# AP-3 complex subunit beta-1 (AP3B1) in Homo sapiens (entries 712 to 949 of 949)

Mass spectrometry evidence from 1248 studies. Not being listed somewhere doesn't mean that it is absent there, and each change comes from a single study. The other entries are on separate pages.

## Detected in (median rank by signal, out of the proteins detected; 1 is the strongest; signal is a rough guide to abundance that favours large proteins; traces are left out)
OV231 cells; no. 3200 of 7200 (1 study)
brainstem; no. 2400 of 4000 (1 study)
hippocampus; no. 2500 of 4100 (1 study)
iPSC-derived midbrain dopaminergic neurons; no. 3200 of 6800 (2 studies, 2900 to 3500)
NLF cells; no. 2300 of 3600 (1 study)
olfactory bulb; no. 2300 of 3300 (1 study)
PeTa cells; no. 2500 of 3700 (1 study)
NBL-S cells; no. 2600 of 3900 (1 study)
PEO1 cells; no. 3300 of 6300 (1 study)
right atrial appendage; no. 2600 of 3900 (1 study)
skeletal muscle; no. 2800 of 4400 (2 studies, 2600 to 3000)
occipital cortex; no. 2600 of 3800 (1 study)
interventricular septum; no. 3200 of 5400 (1 study)
dentate gyrus; no. 3200 of 4900 (1 study)
telencephalic organoids; no. 3600 of 5900 (1 study)
double-positive cells; no. 3500 of 5800 (1 study)
substantia nigra; no. 3400 of 5200 (1 study)
neurons; no. 4000 of 5800 (1 study)
hippocampal graft (Homo sapiens with Mus musculus); no. 5300 of 7600 (1 study)

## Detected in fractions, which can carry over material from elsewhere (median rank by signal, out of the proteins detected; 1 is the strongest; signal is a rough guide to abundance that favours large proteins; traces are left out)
Huh7 cells, cytoplasm; no. 110 of 5700 (1 study)
metastatic melanoma tissue, extracellular vesicles; no. 240 of 6000 (1 study)
fibroblasts, cytosol; no. 240 of 6100 (1 study)
fibroblasts, cytosol (Homo sapiens with Murine respirovirus); no. 260 of 5900 (1 study)
MCF10A cells, extracellular vesicles; no. 160 of 2100 (1 study)
virions (Human betaherpesvirus 5 with Homo sapiens); no. 230 of 2800 (1 study)
L363 cells, cell surface; no. 260 of 3000 (1 study)
MDA-MB-231 cells, extracellular vesicles; no. 220 of 2100 (2 studies, 210 to 220)
RT4 cells, amyloid fraction; no. 170 of 1300 (1 study)
fibroblasts, organelles (Homo sapiens with Murine respirovirus); no. 410 of 6700 (1 study)
fibroblasts, organelles; no. 430 of 6700 (1 study)
HT-1197 cells, amyloid fraction; no. 250 of 1500 (1 study)
MIHA cells, extracellular vesicles; no. 290 of 1800 (1 study)
retinal pigment epithelium, mitochondria-enriched fraction; no. 490 of 4100 (1 study)
K562 cells, lysosomal insoluble fraction; no. 470 of 3600 (1 study)
plasma cells, cell surface; no. 480 of 3500 (1 study)
HEK293 cells, polysome fractions 9-10; no. 440 of 2900 (1 study)
HEK293T cells, lysosomes; no. 440 of 2700 (1 study)
HBEC34-KT cells, culture medium; no. 620 of 5000 (1 study)
ARH-77 cells, cell surface; no. 460 of 2500 (1 study)
engineered vascular tissue, ECM-enriched extract (guanidine); no. 820 of 7800 (1 study)
RPMI 8226 cells, cell surface; no. 510 of 2900 (2 studies, 480 to 530)
liver, RIPA-soluble fraction; no. 450 of 2200 (1 study)
HepG2 cells, mitochondria; no. 400 of 1700 (1 study)
K562 cells, NP-40-soluble fraction; no. 740 of 5400 (1 study)
HEK293 cells, cytosol; no. 600 of 3500 (1 study)
HEK293F cells, cytoplasm; no. 800 of 5700 (1 study)
LAPC-4 cells, extracellular vesicles; no. 800 of 5600 (1 study)
engineered vascular tissue, soluble extract; no. 970 of 8100 (1 study)
foreskin fibroblasts, cytoplasm; no. 830 of 5900 (1 study)
AMO-1 cells, cell surface; no. 610 of 3000 (2 studies, 380 to 840)
HEK293T cells, microsomes; no. 890 of 6400 (1 study)
MDA-MB-231 cells, sheddome supernatant; no. 510 of 2100 (1 study)
IMR-90 cells, insoluble fraction; no. 970 of 7300 (1 study)
adipocytes, mitochondria; no. 520 of 2000 (1 study)
MRC-5 cells, membranes; no. 620 of 2800 (1 study)
rhabdomyosarcoma cells, membranes; no. 820 of 4500 (1 study)
H1299 cells, nuclear inclusions; no. 720 of 3300 (1 study)
HEK293 cells, polysome fractions 11-20; no. 590 of 2300 (1 study)
brain white matter, myelin; no. 880 of 4600 (1 study)
vascular smooth muscle cells, extracellular vesicles; no. 820 of 3900 (1 study)
myoblasts, membranes; no. 760 of 3000 (1 study)
RPE1 cells, chromatin; no. 960 of 4600 (1 study)
EBV B lymphoblastoid cells, cell surface; no. 740 of 2700 (1 study)
NCI-H358 cells in decellularized lung scaffold, extracellular matrix extract (Homo sapiens with Rattus norvegicus); no. 800 of 3000 (1 study)
HCT116 cells, cytoplasm; no. 810 of 3000 (2 studies, 720 to 900)
HEK293 cells, soluble fraction; no. 990 of 4300 (1 study)
16HBE14o- cells, microvesicles (Homo sapiens with Mycobacteroides abscessus); no. 1000 of 4500 (1 study)
16HBE14o- cells, microvesicles; no. 950 of 3800 (1 study)
fibroblasts, nucleus (Homo sapiens with Murine respirovirus); no. 1300 of 6600 (1 study)
MOLM-14 cells, extracellular vesicles; no. 850 of 2800 (1 study)
K562 cells, lysosomes; no. 970 of 3700 (1 study)
MM.1S cells, cell surface; no. 860 of 2900 (1 study)
fibroblasts, nucleus; no. 1300 of 6600 (1 study)
A549 cells, late endosomes (Homo sapiens with Influenza A virus); no. 1400 of 7200 (1 study)
bronchial epithelial cells, mucus; no. 1000 of 4000 (1 study)
ASC52telo cells, extracellular vesicles; no. 1000 of 3700 (1 study)
nasal epithelial cells, mucus; no. 1100 of 4000 (1 study)
HCT116 cells, membranes; no. 1100 of 3800 (1 study)
iPSC-derived cardiac fibroblast matrix, decellularized extracellular matrix; no. 1400 of 5700 (1 study)
LS1034 cells, culture medium; no. 1500 of 5700 (1 study)
BLaER1 cells, chromatin; no. 1400 of 4800 (1 study)
A549 cells, early endosomes (Homo sapiens with Influenza A virus); no. 1800 of 7400 (1 study)
cerebral cortex, microvessels; no. 1600 of 6100 (1 study)

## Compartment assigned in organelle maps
cytosol; NCI-H2009 cells, THP-1 cells, A549 cells
cytosol, including cytoskeleton; HCC827 cells, MCF7 cells, NCI-H322 cells, U251 cells

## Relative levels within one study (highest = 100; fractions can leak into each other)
thyroid cancer cells 100, pleura cancer cell lines 92, kidney cancer cell lines 87, skin cancer cell lines 74, down to bone cancer cell lines 37
HCC1419 cells 100, T47D cells 83, BT-20 cells 73, MCF7 cells 67, down to SUM149PT cells 46
HCC2157 cells 100, HCC1599 cells 35, BT-549 cells 34, MDA-MB-453 cells 32, down to MDA-MB-468 cells 23
hepatic stellate cells 100, liver sinusoidal endothelial cells 76, Kupffer cells 69, hepatocytes 19
foreskin fibroblasts 100, embryoid bodies 46, induced pluripotent stem cells 41
EBV B lymphoblastoid cells cell surface 100, KOPN-8 cells cell surface 77, BEL-1 cells cell surface 66, TOM-1 cells cell surface 64, down to BV-173 cells cell surface 40
MV4-11 cells 100, EOL-1 cells 97, ML-2 cells 97, OCI-AML5 cells 95, down to SET-2 cells 42
TT cells 100, SU.86.86 cells 68, COR-L24 cells 56, KYSE-270 cells 42
CAL-33 cells 100, SK-N-AS cells 100, HEK293T cells 52, Jurkat cells 39
RPE1 cells 100, HCT116 cells 95, HEK293T cells 74, U2OS cells 53
SNU-387 cells 100, Huh7 cells 62, PLC/PRF/5 cells 59, HuH-1 cells 56, down to PH5CH hepatocytes 34
NCI-H2030 cells 100, SK-MEL-147 cells 88, LPS141 cells 85, MCF7 cells 81, down to SK-MEL-2 cells 34
SW1990 cells 100, PANC-1 cells 94, Panc 10.05 cells 93, AsPC-1 cells 92, down to HPAC cells 56
SNU-387 cells 100, Huh7 cells 64, PLC/PRF/5 cells 60, HuH-1 cells 58, down to PH5CH cells 34
PANC-1 cells 100, PANC-1 and stellate cell co-culture 89
SK-OV-3 cells 100, IGROV1 cells 85, A2780 cells 71, ES-2 cells 63, down to JHOC-5 cells 29
fractions of MDA-MB-231 cells: small extracellular vesicles 100, blebbisomes 83, motile vesicles 51, large extracellular vesicles 48

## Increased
dexamethasone (1 µM, 48 h) vs untreated — human A549 lung adenocarcinoma cells — 1.6x (n=4)
Crohn's disease affected area vs control — ascending colon biopsies from pediatric patients — 1.9x (n=32)
SARS-CoV-2 infection (24 h) vs mock — human Calu-3 cells — 1.4x (n=3)
MG132 vs DMSO in cysteine-free medium — human HEK293T cells — 1.7x (n=4)
TGF-β1 (96 h) vs untreated — culture medium of human kidney PDGFRβ+ mesenchymal cells — 1.5x (n=3)
hepatocellular carcinoma tumor vs adjacent non-tumor tissue — liver tissue from patients with hepatocellular carcinoma — 2.3x (n=124)
M1 macrophages vs monocytes — monocyte-derived myeloid cells from healthy human blood donors vs monocytes from healthy human blood donors — 1.5x (n=3)
STARD7 shRNA knockdown vs control shRNA — human MCF7 breast cancer cells — 1.6x (n=3)
palbociclib (7 days) vs DMSO, in serum-containing medium — human MDA-MB-231 breast cancer cells — 1.4x (n=2)
palbociclib (7 days) vs DMSO, serum-free medium for the last 24 h — human MDA-MB-231 breast cancer cells — 1.5x (n=3)
CPYPP (10 µM, 24 h) vs untreated — human MDA-MB-435 cells — 2.1x (n=2)
SW620 vs SW480 cells — human SW620 colorectal adenocarcinoma cells vs human SW480 colorectal adenocarcinoma cells — 1.6x (n=3)

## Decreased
22Rv1 prostate cancer cells vs benign RWPE-1 cells, both in MEM — human 22Rv1 prostate cancer cells vs human RWPE-1 benign prostate epithelial cells — 1.5x (n=3)
PRDX6 knockdown vs control siRNA, both with 4 Gy ionizing radiation — human A549 lung carcinoma cells — 1.6x (n=3)
HIV-1 and SARS-CoV-2 co-infection vs mock — primary human brain astrocytes cultured from healthy cortical tissue — 1.4x (n=3)
cortical organoids (IDMA medium) vs undifferentiated iPSCs — 10-week cortical organoids differentiated from human induced pluripotent stem cells vs human induced pluripotent stem cells (UCLiOO017-A-1 line) — 8.8x (n=3)
cortical organoids (BrainPhys medium) vs undifferentiated iPSCs — 10-week cortical organoids differentiated from human induced pluripotent stem cells vs human induced pluripotent stem cells (UCLiOO017-A-1 line) — 5.6x (n=3)
Barrett's esophagus vs normal esophagus — esophageal biopsies from humans — 2.9x (n=5)
invasive carcinoma vs FOXJ1-negative epithelium — laser-microdissected epithelial cells from human fallopian tube lesions and high-grade serous carcinoma — 1.9x (n=6)
TSPAN2 overexpression vs CD63 overexpression — extracellular vesicles from human HEK-293T cells — 1.5x (n=3)
day 7 vs day 0 of differentiation — human imBMEP-A immortalized bone marrow erythroid progenitor cells — 2.9x (n=8)
Ngn2-induced neurons (18 days) vs hiPSCs — human hiPSC-derived Ngn2-induced neurons vs human hiPSCs — 1.9x (n=2)
day 1 vs day 0 of neuronal differentiation — H9 human embryonic stem cells differentiating into induced neurons by NGN2 induction — 1.9x (n=2)
day 2 vs day 0 of neuronal differentiation — H9 human embryonic stem cells differentiating into induced neurons by NGN2 induction — 2.1x (n=2)
day 4 vs day 0 of neuronal differentiation — H9 human embryonic stem cells differentiating into induced neurons by NGN2 induction — 1.8x (n=2)
day 6 vs day 0 of neuronal differentiation — H9 human embryonic stem cells differentiating into induced neurons by NGN2 induction — 1.7x (n=2); this study has 3 more such comparisons
9 days of differentiation vs undifferentiated iPSCs — human iPSC-derived NGN2-induced glial-free excitatory neurons (igNeurons) differentiated from iPSCs — 4.8x (n=3)
day 40 neurons vs undifferentiated iPSCs — human iPSC-derived NGN2-induced glial-free excitatory neurons (igNeurons) differentiated from iPSCs — 7.2x (n=3)
day 7 of neuronal induction vs undifferentiated iPSCs — human iPSC-derived cells carrying doxycycline-inducible NGN2, cultured feeder-free — 1.8x (n=3)
day 14 of neuronal induction vs undifferentiated iPSCs — human iPSC-derived cells carrying doxycycline-inducible NGN2, cultured feeder-free — 2x (n=3)
day 7 of neuronal differentiation vs undifferentiated iPSCs — human KOLF2.1J iPSCs differentiated into neurons in culture — 1.5x (n=5)
day 10 of neuronal differentiation vs undifferentiated iPSCs — human KOLF2.1J iPSCs differentiated into neurons in culture — 1.9x (n=5)
day 14 of neuronal differentiation vs undifferentiated iPSCs — human KOLF2.1J iPSCs differentiated into neurons in culture — 2.3x (n=5)
day 21 of neuronal differentiation vs undifferentiated iPSCs — human KOLF2.1J iPSCs differentiated into neurons in culture — 1.9x (n=5)
day 28 of neuronal differentiation vs undifferentiated iPSCs — human KOLF2.1J iPSCs differentiated into neurons in culture — 3x (n=5)
day 7 of differentiation vs day 0 iPSCs — human Ff-I01 iPSCs differentiated into hepatocyte-like cells in 2D culture — 2.1x (n=3)
day 9 of differentiation vs day 0 iPSCs — human Ff-I01 iPSCs differentiated into hepatocyte-like cells in 2D culture — 1.6x (n=3)
day 11 of differentiation vs day 0 iPSCs — human Ff-I01 iPSCs differentiated into hepatocyte-like cells in 2D culture — 1.3x (n=3)
day 13 of differentiation vs day 0 iPSCs — human Ff-I01 iPSCs differentiated into hepatocyte-like cells in 2D culture — 1.3x (n=3)
chronic BRAF-inhibitor resistant vs parental, both DMSO-treated — human K029A melanoma cells — 1.5x (n=3)
LNCaP prostate cancer cells vs benign RWPE-1 cells, both in MEM — human LNCaP prostate cancer cells vs human RWPE-1 benign prostate epithelial cells — 1.8x (n=3)
neural progenitor cells vs pluripotent stem cells — neural progenitor cells differentiated from human induced pluripotent stem cells vs human induced pluripotent stem cells — 1.6x (n=6)
pancreatoblastoma vs normal — formalin-fixed paraffin-embedded pancreas tissue from people — 1.8x (n=9)
500 nM brequinar (7 days) vs DMSO — human PaTu-8902 pancreatic cancer cells — 1.5x (n=3)
5 uM brequinar (7 days) vs DMSO — human PaTu-8902 pancreatic cancer cells — 1.7x (n=3)
retinoic acid in 10% FBS for 6 days vs undifferentiated — human SH-SY5Y neuroblastoma cells — 1.7x (n=3)
abrocitinib 4 weeks vs before treatment, lesional skin — skin tape strips from adults with moderate-to-severe atopic dermatitis, abrocitinib arm — 1.8x (n=11)
oxaliplatin vs untreated, both with scramble siRNA — human SW620 colorectal cancer cells — quantified only in siScramble (n=3)

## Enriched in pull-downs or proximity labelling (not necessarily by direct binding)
KRAS G12V PhastID pull-down vs no-bait control — PhastID proximity-labeling streptavidin pull-downs from human A549 cells — 17x (n=3)
TCL1A antibody pull-down vs IgG isotype control — immunoprecipitates from human chronic lymphocytic leukemia cells vs immunoprecipitates from human B-cell lysates — quantified only in CLL TCL1A IP (n=3)
V5-CT45 pull-down vs V5 alone — anti-V5 pull-downs from human COV318 ovarian cancer cells — quantified only in COV318 V5-CT45 (n=3)
DHX15 pull-down vs control IgG — immunoprecipitates from cultured human cells carrying a control Renilla sgRNA — 2.7x (n=3)
His-VAPA pull-down vs His-GFP alone — His-tag pull-downs from cultured human cells — 5.8x (n=4)
LNA phosphorothioate SSO pull-down vs beads alone — streptavidin bead pull-downs from lysates of differentiated human KM571 muscle cells — 5.4x (n=3)
2'MOE phosphorothioate SSO pull-down vs beads alone — streptavidin bead pull-downs from lysates of differentiated human KM571 muscle cells — 4.2x (n=3)
tcDNA phosphorothioate SSO pull-down vs beads alone — streptavidin bead pull-downs from lysates of differentiated human KM571 muscle cells — 5.4x (n=3)
tcDNA TSB-C1 pull-down vs beads alone — streptavidin bead pull-downs from lysates of differentiated human KM571 muscle cells — 6.2x (n=3)
tcDNA TSB-T3 pull-down vs beads alone — streptavidin bead pull-downs from lysates of differentiated human KM571 muscle cells — 6.3x (n=3)
ADAR1 p150 EAA mutant bait vs GFP control bait, no interferon — tagged-bait pull-downs from human Flp-In T-REx 293 cells — 3.2x (n=3)
RNA1.2 sense probe vs antisense probe — lncRNA RAP-MS pull-downs from human foreskin fibroblasts lytically infected with HCMV Toledo — quantified only in RNA1.2 sense (n=2)
RNase H digestion of 28S rRNA vs no RNase H — UV-crosslinked human HCT116 cells, RNA-crosslinked proteins released by targeted RNase H digestion — 2.2x (n=5)
ZCCHC4-GFP pull-down vs GFP alone — anti-GFP pull-downs from human HEK293 cells expressing ZCCHC4-GFP vs anti-GFP pull-downs from human HEK293 cells expressing GFP — 17x (n=6)
One-STrEP-LGP2 pull-down vs One-STrEP-Cherry pull-down — Strep-tag pull-downs from human HEK293 cells — quantified only in LGP2 bait (n=3)
BirA*-FLAG-HDLBP induced (doxycycline) vs uninduced, both with biotin — streptavidin pull-downs of biotinylated proteins from human HEK293 Flp-In T-REx cells carrying BirA*-FLAG-HDLBP — 3.3x (n=2)
full-length RNPS1-TurboID vs NLS-TurboID control — streptavidin pull-downs of biotinylated proteins from human HEK293 Flp-In T-REx cells expressing FLAG-TurboID constructs — 2.6x (n=4)
RNPS1 C-terminal deletion-TurboID vs NLS-TurboID control — streptavidin pull-downs of biotinylated proteins from human HEK293 Flp-In T-REx cells expressing FLAG-TurboID constructs — 6.3x (n=4)
full-length RNPS1-UltraID vs NLS-UltraID control — streptavidin pull-downs of biotinylated proteins from human HEK293 Flp-In T-REx cells expressing Myc-UltraID constructs — 2x (n=4)
TurboID-SCAPER pull-down vs untagged cells, both with combretastatin A4 — streptavidin pull-downs of biotinylated proteins from human Flp-In T-REx HEK293 cells — 2.7x (n=2)
APEX-ABCC4 vs knockout cells without APEX construct, DMSO-treated — streptavidin pull-downs of APEX-ABCC4 proximity labeling in ABCC4-knockout HEK293 cells — quantified only in ABCC4 DMSO (n=2)
TurboID-TMEM192 vs cytosolic TurboID-NES, both after starvation and replenishment — streptavidin pull-downs of biotinylated proteins from human Flp-In T-REx 293 cells expressing TurboID fusions — 3.2x (n=3)
H1.2 pull-down vs empty beads — Strep-Tactin pull-downs from human HEK293T cell lysate — 1200x (n=3)
H1.2 pull-down vs beads only — Strep-tag pull-downs from human HEK293T cell lysate with recombinant H1.2 bait vs Strep-tag pull-downs from human HEK293T cell lysate with no bait protein — 370x (n=3)
miniTurbo-CSNK1G1 (30 min biotin) vs miniTurbo-V5 alone (60 min biotin) — streptavidin pull-downs from human HEK293T cells — 2.1x (n=3)
SunTag-tagged PFN1 C71G vs untagged PFN1 C71G — streptavidin pull-downs from methanol-fixed human HEK293T cells expressing profilin 1 variants, labelled in trans with antibody-APEX2 — 2.1x (n=3)
SunTag-tagged PFN1 M114T vs untagged PFN1 M114T — streptavidin pull-downs from methanol-fixed human HEK293T cells expressing profilin 1 variants, labelled in trans with antibody-APEX2 — 2.1x (n=3)
3xFLAG-SidL-H571A pull-down vs 3xFLAG-GFP pull-down — anti-FLAG pull-downs from human HEK293T cells transfected with 3xFLAG-tagged constructs — quantified only in SidL-H571A bait (n=3)
MCP-VIRF2-HSF1 pull-down vs unfused MCP pull-down — anti-FLAG pull-downs from human HEK293T cells expressing dCas9 and a CXCR4-targeting gRNA — quantified only in VIRF2-HSF1 (n=4)
MCP-MLLx3-HSF1 pull-down vs unfused MCP pull-down — anti-FLAG pull-downs from human HEK293T cells expressing dCas9 and a CXCR4-targeting gRNA — quantified only in MLLx3-HSF1 (n=4)
MCP-HSF1-BEL1 pull-down vs unfused MCP pull-down — anti-FLAG pull-downs from human HEK293T cells expressing dCas9 and a CXCR4-targeting gRNA — quantified only in HSF1-BEL1 (n=4)
MCP-BEL1-VP16x2 pull-down vs unfused MCP pull-down — anti-FLAG pull-downs from human HEK293T cells expressing dCas9 and a CXCR4-targeting gRNA — quantified only in BEL1-VP16x2 (n=4); this study has 2 more such comparisons
NS1 T585E-GFP pull-down vs GFP alone — anti-GFP pull-downs from human Hep3B hepatocellular carcinoma cells — 7x (n=4)
TRIM24 pull-down vs IgG — RIME pull-downs from human MCF-7 cells — 20x (n=4)
His6-Max pull-down vs His6-GFP control pull-down — His6-tagged bait pull-downs on m-IMAC columns from human MCF-7 cell lysate — 2.9x (n=3, technical repeats)
StcE E447D pull-down vs unenriched lysate — StcE E447D mucin pull-downs from human OVCAR-3 ovarian cancer cell lysate vs human OVCAR-3 ovarian cancer cell lysate — 34x (n=3)
V5-CT45 pull-down vs V5 alone — anti-V5 pull-downs from human OVCAR5 ovarian cancer cells — quantified only in OVCAR5 V5-CT45 (n=3)
LAMTOR1-GFP pull-down vs GFP alone, in USP32 wild-type cells — GFP-Trap pull-downs from transfected human RPE-1 cells — 3.7x (n=3)
miniTurbo-mCherry-p62 proximity labelling vs mCherry-p62 without miniTurbo — streptavidin pull-downs of biotinylated proteins from human RPE1 cells stably expressing mCherry-p62 — 4.3x (n=4)

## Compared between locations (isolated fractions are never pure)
embryonal carcinoma cells vs foreskin fibroblasts — Homo sapiens — 1.7x lower (n=3)
density fraction 4 (endo-lysosomal-enriched EVs) vs fraction 1 (plasma membrane-enriched EVs) — extracellular vesicles isolated by density gradient from postmortem brain tissue of individuals with Alzheimer's disease — 2.7x higher (n=8)
density fraction 8 vs fraction 1 — extracellular vesicles isolated by density gradient from postmortem brain tissue of individuals with Alzheimer's disease — 2.2x higher (n=5)
nucleus vs cytosol, resting cells — Homo sapiens CD4+ T cells — 2.4x lower (n=3)
membrane/organelle fraction vs cytosol, resting cells — Homo sapiens CD4+ T cells — 1.7x lower (n=3)
nucleus vs cytoplasm in mock-infected cells — Homo sapiens cultured cells — 6.9x lower (n=4)
exomeres vs extracellular vesicle pellet, 2D culture — conditioned medium of human DiFi colorectal cancer cells — quantified only in EV pellet 2D (n=3)
supermeres vs extracellular vesicle pellet, 2D culture — conditioned medium of human DiFi colorectal cancer cells — quantified only in EV pellet 2D (n=3)
exomeres vs extracellular vesicle pellet, 3D culture — conditioned medium of human DiFi colorectal cancer cells — quantified only in EV pellet 3D (n=3)
supermeres vs extracellular vesicle pellet, 3D culture — conditioned medium of human DiFi colorectal cancer cells — quantified only in EV pellet 3D (n=3)
embryonic stem cells vs foreskin fibroblasts — Homo sapiens — 1.8x lower (n=3)
fibroblastic foci vs IPF alveoli — laser-capture microdissected formalin-fixed lung tissue from humans — 4.9x higher (n=12)
fibroblasts vs iPSCs — Homo sapiens — 2.4x higher (n=3)
foreskin fibroblasts vs H9 embryonic stem cells — Homo sapiens — 1.3x higher (n=3)
foreskin fibroblasts vs HS980 embryonic stem cells — Homo sapiens — 1.4x higher (n=3)
nuclear vs cytoplasmic fraction, mock-infected — Homo sapiens foreskin fibroblasts — 3.5x lower (n=3)
nuclear fraction vs cytoplasmic fraction — Homo sapiens HEK293F cells — 2.8x lower (n=4)
microsomes vs cell lysate — human HEK293T cells expressing cleavable epitope-tagged REEP5 — 1.5x lower (n=3)
microsomes vs cell lysate — human HEK293T cells expressing cleavable epitope-tagged SEC61b — 1.4x lower (n=3)
hepatic stellate cells vs hepatocytes — Homo sapiens — 5.4x higher (n=3)
HUVECs vs iPSCs — Homo sapiens — 1.8x higher (n=3)
liver sinusoidal endothelial cells vs hepatocytes — Homo sapiens — 4x higher (n=3)
MoVes vs small EVs — extracellular vesicles from human MDA-MB-231 breast cancer cells — 1.9x lower (n=3)
monocytes vs CD8+ T cells — Homo sapiens — 2x higher (n=4)
nucleus vs whole cell input — human neural stem cells — 1.7x lower (n=4)
nucleus vs cytosol — human neural stem cells — 1.9x lower (n=4)
hSYN1::dTomato+ neurons vs SOX2::EGFP+ progenitors at day 40 — Homo sapiens — 2.1x lower (n=3)
hSYN1::dTomato+ neurons vs SOX2::EGFP+ progenitors at day 90 — Homo sapiens — 1.6x lower (n=3)
hSYN1::dTomato+ neurons vs SOX2::EGFP+ progenitors at day 120 — Homo sapiens — 1.4x lower (n=3)
RS4;11 B-ALL cells vs EBV B lymphoblastoid cells — Homo sapiens cell surface — 2.4x lower (n=3)
small membrane-bound remnants vs cell lysate — human SW620 colorectal cancer cells — 1.7x higher (n=3)

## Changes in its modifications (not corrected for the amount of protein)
S276 phosphorylation (O00203): CRP-XL (10 µg/ml, 5 min) vs resting — washed blood platelets from healthy adult volunteers — 1.4x lower (n=5)
S276 phosphorylation (O00203): calcium ionophore-derived EVs (30 min) vs PBS — human HMEC-1 microvascular endothelial cells — 1.7x higher (n=3)
S276 phosphorylation (O00203): vvDD-IL2 vaccinia virus infection vs mock — human PANC-1 pancreatic carcinoma cells — 1.4x lower (n=4)
S276 phosphorylation (O00203): 2 µM rosiglitazone vs solvent control — differentiated human SGBS adipocytes at day 12 — 1.6x higher (n=4)
S276 phosphorylation (O00203): differentiated adipocytes (solvent) vs preadipocytes — differentiated human SGBS adipocytes at day 12 vs human SGBS preadipocytes — 1.6x lower (n=4)
S276 phosphorylation (O00203): MRTX1257 (72 h) vs DMSO — human SW837 colorectal cancer cells — 2.3x lower (n=4)
S609 phosphorylation (O00203): vvDD-IL2 vaccinia virus infection vs mock — human PANC-1 pancreatic carcinoma cells — 2.4x lower (n=4)
S671 phosphorylation (O00203): 8 days vs 0 min of differentiation — human pluripotent stem cells differentiating into cerebral organoids — 1.5x lower (n=4)
S750 phosphorylation (O00203): PIM3 overexpression vs control — human liver cancer cells — 4.8x lower (n=3)
S750 phosphorylation (O00203): okadaic acid vs untreated — human retinal pigment epithelial cells — 1.4x lower (n=3)
S750 phosphorylation (O00203): MRTX1257 (24 h) vs DMSO — human SW837 colorectal cancer cells — 1.8x higher (n=4)
S750 and/or S752 phosphorylation (O00203): doxycycline-induced KRAS G12D vs vehicle — human iPSC-derived alveolar epithelial type 2 cells carrying doxycycline-inducible KRAS G12D — 1.4x higher (n=4)
S750 and/or S752 phosphorylation (O00203): activation for 6 h vs unstimulated — human Jurkat T cells — 2.2x lower (n=3)
S752 phosphorylation (O00203): okadaic acid vs untreated — human retinal pigment epithelial cells — 1.4x lower (n=3)
T810 phosphorylation (O00203): 30 min anti-IgM stimulation vs unstimulated, both with DMSO solvent — human BL-2 Burkitt lymphoma cells — 1.8x higher (n=2)
T810 phosphorylation (O00203): MRTX1257 (24 h) vs DMSO — human NCI-H358 lung cancer cells — 1.4x lower (n=4)
T810 phosphorylation (O00203): MRTX1257 (24 h) vs DMSO — human MIA PaCa-2 pancreatic cancer cells — 2.2x lower (n=4)
Y274 phosphorylation (O00203): 30 min anti-IgM stimulation vs unstimulated, both with DMSO solvent — human BL-2 Burkitt lymphoma cells — 2.3x higher (n=2)